# Rattus norvegicus Adrm1 – Proteasomal ubiquitin receptor ADRM1

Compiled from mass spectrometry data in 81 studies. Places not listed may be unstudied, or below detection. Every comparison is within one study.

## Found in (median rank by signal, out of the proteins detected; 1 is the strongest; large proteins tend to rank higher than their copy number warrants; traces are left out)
- cultured neuronal cells  rank 680 of 6300 (1 study)
- NR8383 cells  rank 840 of 6000 (1 study)
- spermatids  rank 950 of 4200 (1 study)
- INS-1E cells  rank 1200 of 6300 (2 studies, 1100 to 1200)
- spermatocytes  rank 980 of 4300 (1 study)
- PC12 cells  rank 890 of 3600 (3 studies, 530 to 1100)
- oligodendrocyte precursor cells  rank 880 of 3400 (1 study)
- bone marrow mesenchymal stromal cells  rank 1300 of 7300 (1 study)
- C6 cells  rank 560 of 1300 (1 study)
- cerebral cortex  rank 1100 of 3900 (1 study)
- Sertoli cells  rank 1100 of 4400 (1 study)
- testis  rank 1000 of 3000 (4 studies, 860 to 1200)
- thymus  rank 1200 of 3800 (1 study)
- submandibular gland  rank 1400 of 4700 (1 study)
- INS-1 832/13 cells  rank 1200 of 3200 (1 study)
- left atrium  rank 1600 of 5600 (1 study)
- heart left ventricle  rank 1300 of 3300 (3 studies, 1000 to 1800)
- spinal cord  rank 1600 of 4900 (3 studies, 940 to 2700)
- NR8383 macrophages  rank 840 of 1300 (1 study)
- nucleus accumbens  rank 1900 of 5900 (2 studies, 1600 to 2100)
- right atrium  rank 1800 of 5700 (1 study)
- cortical neurons  rank 1400 of 3300 (2 studies, 550 to 2200)
- medial prefrontal cortex  rank 1600 of 4500 (1 study)
- heart  rank 1600 of 4100 (8 studies, middle half 1300 to 1900)
- lung  rank 1800 of 5100 (3 studies, 1600 to 3500)
- atrial cardiomyocytes  rank 1700 of 4400 (1 study)
- heart ventricle  rank 1200 of 2100 (1 study)
- cardiomyocytes  rank 1700 of 4000 (3 studies, 1600 to 2700)
- R28 cells  rank 1800 of 4200 (1 study)
- primary hepatocytes  rank 1300 of 2200 (1 study)
- kidney tubules  rank 2100 of 5900 (1 study)
- neurointermediate lobe of pituitary  rank 2400 of 7400 (2 studies, 2100 to 2700)
- cardiac fibroblasts  rank 1500 of 2800 (1 study)
- liver  rank 1500 of 2800 (11 studies, middle half 1400 to 1800)
- visual cortex  rank 1300 of 1900 (1 study)
- right ventricle  rank 2100 of 5300 (1 study)
- left ventricle  rank 2100 of 5400 (1 study)
- skeletal muscle  rank 1700 of 3400 (1 study)
- lateral septum  rank 1800 of 3800 (1 study)
- ovary  rank 1500 of 2400 (1 study)
- cardiomyocyte-neuron co-culture  rank 1500 of 2500 (1 study)
- kidney  rank 1600 of 2800 (4 studies, 1400 to 1700)
- hippocampus  rank 2200 of 5200 (6 studies, 2000 to 2900)
- brain  rank 1800 of 3200 (7 studies, 1500 to 2500)
- astrocytes  rank 1900 of 3700 (1 study)
- primitive heart tube  rank 2800 of 7100 (1 study)
- trigeminal ganglion  rank 2400 of 4800 (1 study)
- glomerulus  rank 2700 of 6200 (1 study)
- spleen  rank 1800 of 2600 (1 study)
- medial amygdala  rank 2500 of 4500 (1 study)
- heart primordium  rank 3300 of 7200 (1 study)
- RCS cells  rank 2300 of 3400 (1 study)
- cerebellum molecular layer  rank 3000 of 5100 (1 study)
- cerebellar white matter  rank 3100 of 4900 (1 study)
- INS-1 cells  rank 3400 of 5000 (1 study)
- frontal cortex  rank 4000 of 6700 (1 study)

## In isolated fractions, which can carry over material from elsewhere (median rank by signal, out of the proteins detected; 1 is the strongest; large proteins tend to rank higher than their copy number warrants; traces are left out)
- INS-1E cells, cytoplasm  rank 570 of 6800 (1 study)
- brain, synaptic vesicles  rank 550 of 3200 (1 study)
- liver, microsomes  rank 920 of 5400 (1 study)
- cultured neuronal cells, culture medium  rank 800 of 2900 (1 study)
- INS-1E cells, membranes  rank 2100 of 9300 (1 study)

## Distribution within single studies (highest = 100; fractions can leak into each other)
- testis 100, kidney 47, lung 38, skeletal muscle 37
- fractions of INS-1E cells: cytoplasm 100, whole 36, membranes 15, nucleus 8

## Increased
- membrane-enriched fraction of rat L6 myoblast cell line differentiated into myotubes; 3 days of differentiation vs undifferentiated myoblasts: 1.5-fold (n=3)
- membrane-enriched fraction of rat L6 myoblast cell line differentiated into myotubes; 7-day myotubes vs undifferentiated myoblasts: 1.6-fold (n=3)

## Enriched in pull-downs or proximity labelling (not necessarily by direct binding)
- RFP-Trap pull-downs from neonatal rat ventricular myocytes; PDE3A1-mCherry pull-down vs mCherry alone: quantified only in PDE3A1 bait (n=3)

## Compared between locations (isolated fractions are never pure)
- Rattus norvegicus INS-1E cells; cytoplasm vs total lysate: 2.1-fold higher (n=3)
- Rattus norvegicus INS-1E cells; membrane fraction vs total lysate: 2.9-fold lower (n=3)
- Rattus norvegicus INS-1E cells; nucleus vs total lysate: 4.8-fold lower (n=3)
- Rattus norvegicus; testis vs kidney: 2.2-fold higher (n=4)
- Rattus norvegicus; testis vs liver: 1.7-fold higher (n=3)

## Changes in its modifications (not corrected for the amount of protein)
- S211 phosphorylation (Q9JMB5): differentiated rat L6 myotubes; DNP vs untreated: 1.6-fold higher (n=4)
- T37 phosphorylation (Q9JMB5): differentiated rat L6 myotubes; hyperosmotic stress vs untreated: 2.7-fold lower (n=3)
- T39 phosphorylation (Q9JMB5): differentiated rat L6 myotubes; hyperosmotic stress vs untreated: 2.6-fold lower (n=3)